Title: GPAT4, Glycerol-3-phosphate acyltransferase 4, Bos taurus

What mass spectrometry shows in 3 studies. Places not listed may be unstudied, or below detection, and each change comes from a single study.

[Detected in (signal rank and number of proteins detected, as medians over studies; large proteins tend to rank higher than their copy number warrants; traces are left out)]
  milk somatic cells	no. 45 of 1500 (1 study)
  sour cream (microbial community with Bos taurus)	no. 240 of 400 (1 study)
  cumulus cells	no. 1100 of 2100 (1 study)